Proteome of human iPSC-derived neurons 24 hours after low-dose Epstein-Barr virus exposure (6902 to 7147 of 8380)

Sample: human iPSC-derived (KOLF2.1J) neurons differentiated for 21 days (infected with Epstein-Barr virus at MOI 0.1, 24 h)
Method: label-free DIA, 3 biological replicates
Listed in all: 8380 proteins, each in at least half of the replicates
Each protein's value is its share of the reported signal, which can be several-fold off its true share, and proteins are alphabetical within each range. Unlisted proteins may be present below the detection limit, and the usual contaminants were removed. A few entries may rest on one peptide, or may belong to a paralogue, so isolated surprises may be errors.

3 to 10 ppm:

| Gene name | Protein id | Protein name | Matched species |
| --- | --- | --- | --- |
| ADPRM | Q3LIE5 | Manganese-dependent ADP-ribose/CDP-alcohol diphosphatase | Homo sapiens |
| ARAP1 | Q96P48 | Arf-GAP with Rho-GAP domain, ANK repeat and PH domain-containing protein 1 | Homo sapiens |
| BORCS6 | Q96GS4 | BLOC-1-related complex subunit 6 | Homo sapiens |
| CACUL1 | Q86Y37 | CDK2-associated and cullin domain-containing protein 1 | Homo sapiens |
| CENPB | P07199 | Major centromere autoantigen B | Homo sapiens |
| CERK | Q8TCT0 | Ceramide kinase | Homo sapiens |
| CHAC2 | Q8WUX2 | Glutathione-specific gamma-glutamylcyclotransferase 2 | Homo sapiens |
| CHCHD7 | Q9BUK0 | Coiled-coil-helix-coiled-coil-helix domain-containing protein 7 | Homo sapiens |
| CHIC2 | Q9UKJ5 | Cysteine-rich hydrophobic domain-containing protein 2 | Homo sapiens |
| CIP2A | Q8TCG1 | Protein CIP2A | Homo sapiens |
| CLIP4 | Q8N3C7 | CAP-Gly domain-containing linker protein 4 | Homo sapiens |
| CNIH2 | Q6PI25 | Protein cornichon homolog 2 | Homo sapiens |
| CTSF | Q9UBX1 | Cathepsin F | Homo sapiens |
| CXorf38 | Q8TB03 | Uncharacterized protein CXorf38 | Homo sapiens |
| DCHS1 | Q96JQ0 | Protocadherin-16 | Homo sapiens |
| DNAJC28 | Q9NX36 | DnaJ homolog subfamily C member 28 | Homo sapiens |
| DZIP3 | Q86Y13 | E3 ubiquitin-protein ligase DZIP3 | Homo sapiens |
| EFNA5 | P52803 | Ephrin-A5 | Homo sapiens |
| ELOVL1 | Q9BW60 | Very long chain fatty acid elongase 1 | Homo sapiens |
| ERBIN | Q96RT1 | Erbin | Homo sapiens |
| FGFR1/FGFR3/FGFR4/… | P11362 | Fibroblast growth factor receptor 1 | Homo sapiens |
| GCFC2 | P16383 | Intron Large complex component GCFC2 | Homo sapiens |
| GID8 | Q9NWU2 | Glucose-induced degradation protein 8 homolog | Homo sapiens |
| IFT52 | Q9Y366 | Intraflagellar transport protein 52 homolog | Homo sapiens |
| IMMP2L | Q96T52 | Mitochondrial inner membrane protease subunit 2 | Homo sapiens |
| ING2 | Q9H160 | Inhibitor of growth protein 2 | Homo sapiens |
| IQSEC2 | Q5JU85 | IQ motif and SEC7 domain-containing protein 2 | Homo sapiens |
| KDM3A | Q9Y4C1 | Lysine-specific demethylase 3A | Homo sapiens |
| KDM6A | O15550 | Lysine-specific demethylase 6A | Homo sapiens |
| KLHDC9 | Q8NEP7 | Kelch domain-containing protein 9 | Homo sapiens |
| KMT2A | Q03164 | Histone-lysine N-methyltransferase 2A | Homo sapiens |
| KNTC1 | P50748 | Kinetochore-associated protein 1 | Homo sapiens |
| LAMTOR4 | Q0VGL1 | Ragulator complex protein LAMTOR4 | Homo sapiens |
| MAP7 | Q14244 | Ensconsin | Homo sapiens |
| MFAP3 | P55082 | Microfibril-associated glycoprotein 3 | Homo sapiens |
| MFSD6 | Q6ZSS7 | Major facilitator superfamily domain-containing protein 6 | Homo sapiens |
| MMADHC | Q9H3L0 | Cobalamin trafficking protein CblD | Homo sapiens |
| MRPL42 | Q9Y6G3 | Large ribosomal subunit protein mL42 | Homo sapiens |
| MTFMT | Q96DP5 | Methionyl-tRNA formyltransferase, mitochondrial | Homo sapiens |
| MTM1 | Q13496 | Myotubularin | Homo sapiens |
| MYO7B/MYO7A | Q6PIF6 | Unconventional myosin-VIIb | Homo sapiens |
| NEC1 | P10215 | Nuclear egress protein 1 | Human herpesvirus 1 |
| NGDN | Q8NEJ9 | Neuroguidin | Homo sapiens |
| NLGN4Y | Q8NFZ3 | Neuroligin-4, Y-linked | Homo sapiens |
| NRN1 | Q9NPD7 | Neuritin | Homo sapiens |
| PALS1 | Q8N3R9 | Protein PALS1 | Homo sapiens |
| PBXIP1 | Q96AQ6 | Pre-B-cell leukemia transcription factor-interacting protein 1 | Homo sapiens |
| PIGL | Q9Y2B2 | N-acetylglucosaminyl-phosphatidylinositol de-N-acetylase | Homo sapiens |
| PIGM | Q9H3S5 | GPI alpha-1,4-mannosyltransferase I, catalytic subunit | Homo sapiens |
| PM20D2 | Q8IYS1 | Xaa-Arg dipeptidase | Homo sapiens |
| PPEF1 | O14829 | Serine/threonine-protein phosphatase with EF-hands 1 | Homo sapiens |
| PRDM2 | Q13029 | PR domain zinc finger protein 2 | Homo sapiens |
| REPS2 | Q8NFH8 | RalBP1-associated Eps domain-containing protein 2 | Homo sapiens |
| RFX1 | P22670 | MHC class II regulatory factor RFX1 | Homo sapiens |
| RGS19 | P49795 | Regulator of G-protein signaling 19 | Homo sapiens |
| RILPL1 | Q5EBL4 | RILP-like protein 1 | Homo sapiens |
| RIOK2 | Q9BVS4 | Serine/threonine-protein kinase RIO2 | Homo sapiens |
| ROR1 | Q01973 | Inactive tyrosine-protein kinase transmembrane receptor ROR1 | Homo sapiens |
| RPF1 | Q9H9Y2 | Ribosome production factor 1 | Homo sapiens |
| SCGN | O76038 | Secretagogin | Homo sapiens |
| SENP2 | Q9HC62 | Sentrin-specific protease 2 | Homo sapiens |
| SLC45A4 | Q5BKX6 | Solute carrier family 45 member 4 | Homo sapiens |
| SLC4A3 | P48751 | Anion exchange protein 3 | Homo sapiens |
| SUCO | Q9UBS9 | SUN domain-containing ossification factor | Homo sapiens |
| TAF5 | Q15542 | Transcription initiation factor TFIID subunit 5 | Homo sapiens |
| TIGD1 | Q96MW7 | Tigger transposable element-derived protein 1 | Homo sapiens |
| TK1 | P04183 | Thymidine kinase, cytosolic | Homo sapiens |
| TM2D1 | Q9BX74 | TM2 domain-containing protein 1 | Homo sapiens |
| TMEM151A | Q8N4L1 | Transmembrane protein 151A | Homo sapiens |
| TMEM179 | Q6ZVK1 | Transmembrane protein 179 | Homo sapiens |
| TMEM184B | Q9Y519 | Transmembrane protein 184B | Homo sapiens |
| UBE3D | Q7Z6J8 | E3 ubiquitin-protein ligase E3D | Homo sapiens |
| UBN2 | Q6ZU65 | Ubinuclein-2 | Homo sapiens |
| USP30 | Q70CQ3 | Ubiquitin carboxyl-terminal hydrolase 30 | Homo sapiens |
| VANGL1 | Q8TAA9 | Vang-like protein 1 | Homo sapiens |
| VEZF1 | Q14119 | Vascular endothelial zinc finger 1 | Homo sapiens |
| WDR17 | Q8IZU2 | WD repeat-containing protein 17 | Homo sapiens |
| YIPF1 | Q9Y548 | Protein YIPF1 | Homo sapiens |
| ZDHHC13 | Q8IUH4 | Palmitoyltransferase ZDHHC13 | Homo sapiens |
| ZNF362 | Q5T0B9 | Zinc finger protein 362 | Homo sapiens |
| ZNF791 | Q3KP31 | Zinc finger protein 791 | Homo sapiens |

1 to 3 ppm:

| Gene name | Accession | Protein |
| --- | --- | --- |
| ABCA7 | Q8IZY2 | Phospholipid-transporting ATPase ABCA7 |
| ABHD17A | Q96GS6 | Alpha/beta hydrolase domain-containing protein 17A |
| ADAM17 | P78536 | Disintegrin and metalloproteinase domain-containing protein 17 |
| ADCY1 | Q08828 | Adenylate cyclase type 1 |
| ALKBH1 | Q13686 | Nucleic acid dioxygenase ALKBH1 |
| ANKRD27 | Q96NW4 | Ankyrin repeat domain-containing protein 27 |
| ANKRD52 | Q8NB46 | Serine/threonine-protein phosphatase 6 regulatory ankyrin repeat subunit C |
| AQP11 | Q8NBQ7 | Aquaporin-11 |
| ARMCX5 | Q6P1M9 | Armadillo repeat-containing X-linked protein 5 |
| ARNT2 | Q9HBZ2 | Aryl hydrocarbon receptor nuclear translocator 2 |
| ARRDC1 | Q8N5I2 | Arrestin domain-containing protein 1 |
| ASB1 | Q9Y576 | Ankyrin repeat and SOCS box protein 1 |
| AZI2 | Q9H6S1 | 5-azacytidine-induced protein 2 |
| BAZ1A | Q9NRL2 | Bromodomain adjacent to zinc finger domain protein 1A |
| BICD2 | Q8TD16 | Protein bicaudal D homolog 2 |
| BID | P55957 | BH3-interacting domain death agonist |
| BUB1 | O43683 | Mitotic checkpoint serine/threonine-protein kinase BUB1 |
| C1QL1 | O75973 | C1q-related factor |
| CABIN1 | Q9Y6J0 | Calcineurin-binding protein cabin-1 |
| CARD8 | Q9Y2G2 | Caspase recruitment domain-containing protein 8 |
| CCDC120 | Q96HB5 | Coiled-coil domain-containing protein 120 |
| CCDC97 | Q96F63 | Coiled-coil domain-containing protein 97 |
| CCNT1/CCNT2 | O60563 | Cyclin-T1 |
| CCNT2 | O60583 | Cyclin-T2 |
| CDH6 | P55285 | Cadherin-6 |
| CDK5RAP1 | Q96SZ6 | Mitochondrial tRNA methylthiotransferase CDK5RAP1 |
| CDKN1B | P46527 | Cyclin-dependent kinase inhibitor 1B |
| CENPC | Q03188 | Centromere protein C |
| CHFR | Q96EP1 | E3 ubiquitin-protein ligase CHFR |
| CIC | Q96RK0 | Protein capicua homolog |
| CIZ1 | Q9ULV3 | Cip1-interacting zinc finger protein |
| CLASRP | Q8N2M8 | CLK4-associating serine/arginine rich protein |
| CLK2 | P49760 | Dual specificity protein kinase CLK2 |
| COP1 | Q8NHY2 | E3 ubiquitin-protein ligase COP1 |
| CSDC2 | Q9Y534 | Cold shock domain-containing protein C2 |
| CYP46A1 | Q9Y6A2 | Cholesterol 24-hydroxylase |
| DACH2 | Q96NX9 | Dachshund homolog 2 |
| DCAF6 | Q58WW2 | DDB1- and CUL4-associated factor 6 |
| DIPK2A | Q8NDZ4 | Divergent protein kinase domain 2A |
| DNAAF2 | Q9NVR5 | Protein kintoun |
| DSP | P15924 | Desmoplakin |
| DUSP2/DUSP4 | Q05923 | Dual specificity protein phosphatase 2 |
| DYNC2LI1 | Q8TCX1 | Cytoplasmic dynein 2 light intermediate chain 1 |
| ECE1 | P42892 | Endothelin-converting enzyme 1 |
| EDRF1 | Q3B7T1 | Erythroid differentiation-related factor 1 |
| ELP6 | Q0PNE2 | Elongator complex protein 6 |
| EPHA2 | P29317 | Ephrin type-A receptor 2 |
| EPHA8 | P29322 | Ephrin type-A receptor 8 |
| FAM131B | Q86XD5 | Protein FAM131B |
| FAM219A | Q8IW50 | Protein FAM219A |
| FBLIM1 | Q8WUP2 | Filamin-binding LIM protein 1 |
| FHIP2B | Q86V87 | FHF complex subunit HOOK-interacting protein 2B |
| GDF11 | O95390 | Growth/differentiation factor 11 |
| GLRA2 | P23416 | Glycine receptor subunit alpha-2 |
| GMPR | P36959 | GMP reductase 1 |
| GPAT3 | Q53EU6 | Glycerol-3-phosphate acyltransferase 3 |
| GRIN3A | Q8TCU5 | Glutamate receptor ionotropic, NMDA 3A |
| GXYLT1 | Q4G148 | Glucoside xylosyltransferase 1 |
| IFRD1 | O00458 | Interferon-related developmental regulator 1 |
| IFT172 | Q9UG01 | Intraflagellar transport protein 172 homolog |
| IFT74 | Q96LB3 | Intraflagellar transport protein 74 homolog |
| ING5 | Q8WYH8 | Inhibitor of growth protein 5 |
| INO80C | Q6PI98 | INO80 complex subunit C |
| JAK1 | P23458 | Tyrosine-protein kinase JAK1 |
| JTB | O76095 | Protein JTB |
| KCND1 | Q9NSA2 | A-type voltage-gated potassium channel KCND1 |
| KCTD3 | Q9Y597 | BTB/POZ domain-containing protein KCTD3 |
| KLHDC10 | Q6PID8 | Kelch domain-containing protein 10 |
| KNOP1 | Q1ED39 | Lysine-rich nucleolar protein 1 |
| LYRM2 | Q9NU23 | LYR motif-containing protein 2 |
| MATCAP1 | Q68EN5 | Microtubule-associated tyrosine carboxypeptidase 1 |
| MCEE | Q96PE7 | Methylmalonyl-CoA epimerase, mitochondrial |
| MEF2A/MEF2D/MEF2C | Q02078 | Myocyte-specific enhancer factor 2A |
| MSANTD4 | Q8NCY6 | Myb/SANT-like DNA-binding domain-containing protein 4 |
| MSL2 | Q9HCI7 | E3 ubiquitin-protein ligase MSL2 |
| MTMR8 | Q96EF0 | Phosphatidylinositol-3,5-bisphosphate 3-phosphatase MTMR8 |
| NAAA | Q02083 | N-acylethanolamine-hydrolyzing acid amidase |
| NAB2 | Q15742 | NGFI-A-binding protein 2 |
| NETO1 | Q8TDF5 | Neuropilin and tolloid-like protein 1 |
| NFAT5 | O94916 | Nuclear factor of activated T-cells 5 |
| NGRN | Q9NPE2 | Neugrin |
| NUCB2 | P80303 | Nucleobindin-2 |
| ODF2 | Q5BJF6 | Outer dense fiber protein 2 |
| ORMDL2 | Q53FV1 | ORM1-like protein 2 |
| PAQR4 | Q8N4S7 | Progestin and adipoQ receptor family member 4 |
| PAXIP1 | Q6ZW49 | PAX-interacting protein 1 |
| PCDHAC2 | Q9Y5I4 | Protocadherin alpha-C2 |
| PCOLCE2 | Q9UKZ9 | Procollagen C-endopeptidase enhancer 2 |
| PCSK5 | Q92824 | Proprotein convertase subtilisin/kexin type 5 |
| PDE5A | O76074 | cGMP-specific 3',5'-cyclic phosphodiesterase |
| PDSS2 | Q86YH6 | All trans-polyprenyl-diphosphate synthase PDSS2 |
| PET100 | P0DJ07 | Protein PET100 homolog, mitochondrial |
| PHF10 | Q8WUB8 | PHD finger protein 10 |
| PIGX | Q8TBF5 | GPI alpha-1,4-mannosyltransferase I, stabilizing subunit |
| PJA1 | Q8NG27 | E3 ubiquitin-protein ligase Praja-1 |
| PLPP7 | Q8NBV4 | Inactive phospholipid phosphatase 7 |
| POLR2D | O15514 | DNA-directed RNA polymerase II subunit RPB4 |
| PPP4R4 | Q6NUP7 | Serine/threonine-protein phosphatase 4 regulatory subunit 4 |
| PRDM11 | Q9NQV5 | PR domain-containing protein 11 |
| PRKN | O60260 | E3 ubiquitin-protein ligase parkin |
| PTPN3 | P26045 | Tyrosine-protein phosphatase non-receptor type 3 |
| PTPRR | Q15256 | Receptor-type tyrosine-protein phosphatase R |
| PUS3 | Q9BZE2 | tRNA pseudouridine(38/39) synthase |
| R3HDM1 | Q15032 | R3H domain-containing protein 1 |
| RAB43 | Q86YS6 | Ras-related protein Rab-43 |
| RCBTB2 | O95199 | RCC1 and BTB domain-containing protein 2 |
| RFX5 | P48382 | DNA-binding protein RFX5 |
| RGP1 | Q92546 | RAB6A-GEF complex partner protein 2 |
| RIT1 | Q92963 | GTP-binding protein Rit1 |
| RND2 | P52198 | Rho-related GTP-binding protein RhoN |
| RSBN1L | Q6PCB5 | Lysine-specific demethylase RSBN1L |
| RSRC1 | Q96IZ7 | Serine/Arginine-related protein 53 |
| RTN4R | Q9BZR6 | Reticulon-4 receptor |
| RWDD1 | Q9H446 | RWD domain-containing protein 1 |
| SEMA3F | Q13275 | Semaphorin-3F |
| SEMA4A | Q9H3S1 | Semaphorin-4A |
| SEMA6B | Q9H3T3 | Semaphorin-6B |
| SH3BP2 | P78314 | SH3 domain-binding protein 2 |
| SIK2 | Q9H0K1 | Serine/threonine-protein kinase SIK2 |
| SLC19A1 | P41440 | Reduced folate transporter |
| SLC25A42 | Q86VD7 | Mitochondrial coenzyme A transporter SLC25A42 |
| SLC30A5 | Q8TAD4 | Proton-coupled zinc antiporter SLC30A5 |
| SLC39A14 | Q15043 | Metal cation symporter ZIP14 |
| SLC39A3 | Q9BRY0 | Zinc transporter ZIP3 |
| SLC67A1 | Q96BI1 | Solute carrier family 67 member A1 |
| SLC9A9 | Q8IVB4 | Sodium/hydrogen exchanger 9 |
| SLITRK3 | O94933 | SLIT and NTRK-like protein 3 |
| SMPD2 | O60906 | Sphingomyelin phosphodiesterase 2 |
| SNAPC2 | Q13487 | snRNA-activating protein complex subunit 2 |
| SNX25 | Q9H3E2 | Sorting nexin-25 |
| SOBP | A7XYQ1 | Sine oculis-binding protein homolog |
| SPATA2 | Q9UM82 | Spermatogenesis-associated protein 2 |
| SPRYD3 | Q8NCJ5 | SPRY domain-containing protein 3 |
| ST3GAL1 | Q11201 | CMP-N-acetylneuraminate-beta-galactosamide-alpha-2,3-sialyltransferase 1 |
| STIMATE | Q86TL2 | Store-operated calcium entry regulator STIMATE |
| STRADB | Q9C0K7 | STE20-related kinase adapter protein beta |
| SUZ12 | Q15022 | Polycomb protein SUZ12 |
| TAF1B | Q53T94 | TATA box-binding protein-associated factor RNA polymerase I subunit B |
| TAF2 | Q6P1X5 | Transcription initiation factor TFIID subunit 2 |
| TATDN2 | Q93075 | 3'-5' RNA nuclease TATDN2 |
| TGOLN2 | O43493 | Trans-Golgi network integral membrane protein 2 |
| TIGD2 | Q4W5G0 | Tigger transposable element-derived protein 2 |
| TMEM101 | Q96IK0 | Transmembrane protein 101 |
| TNR | Q92752 | Tenascin-R |
| TNRC6C | Q9HCJ0 | Trinucleotide repeat-containing gene 6C protein |
| TP53 | P04637 | Cellular tumor antigen p53 |
| TRIM25 | Q14258 | E3 ubiquitin/ISG15 ligase TRIM25 |
| TRIM65 | Q6PJ69 | E3 ubiquitin-protein ligase TRIM65 |
| TRIT1 | Q9H3H1 | tRNA dimethylallyltransferase |
| TTC17 | Q96AE7 | Tetratricopeptide repeat protein 17 |
| TTC3 | P53804 | E3 ubiquitin-protein ligase TTC3 |
| UBE2S | Q16763 | Ubiquitin-conjugating enzyme E2 S |
| ULK2 | Q8IYT8 | Serine/threonine-protein kinase ULK2 |
| USP16 | Q9Y5T5 | Ubiquitin carboxyl-terminal hydrolase 16 |
| VAMP1 | P23763 | Vesicle-associated membrane protein 1 |
| VASH2 | Q86V25 | Tubulinyl-Tyr carboxypeptidase 2 |
| VMA22 | Q96NT0 | Vacuolar ATPase assembly protein VMA22 |
| WDR24 | Q96S15 | GATOR2 complex protein WDR24 |
| WDR25 | Q64LD2 | WD repeat-containing protein 25 |
| YOD1 | Q5VVQ6 | Ubiquitin thioesterase OTU1 |
| ZDHHC9 | Q9Y397 | Palmitoyltransferase ZDHHC9 |
| ZFC3H1 | O60293 | Zinc finger C3H1 domain-containing protein |
| ZMYM1 | Q5SVZ6 | Zinc finger MYM-type protein 1 |
| ZNF536 | O15090 | Zinc finger protein 536 |
| ZNF592 | Q92610 | Zinc finger protein 592 |